== CELE_F54B3.1 (Protein SZT2) in Caenorhabditis elegans ==

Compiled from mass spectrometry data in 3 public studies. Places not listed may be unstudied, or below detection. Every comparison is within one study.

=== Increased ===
- insoluble protein aggregates from Caenorhabditis elegans | day 6 vs day 0, wild type | 2x (n=3)

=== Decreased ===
- whole L1 larvae of Caenorhabditis elegans lin-52(n771) mutants | UV-B (60 mJ/cm2, 6 h) vs mock treatment | 1.7x (n=5)
- 1-day-old adult Caenorhabditis elegans sek-1 mutant worms | cisplatin (300 ug/ml, 6 h) vs untreated, in sek-1 mutants | 1.7x (n=4)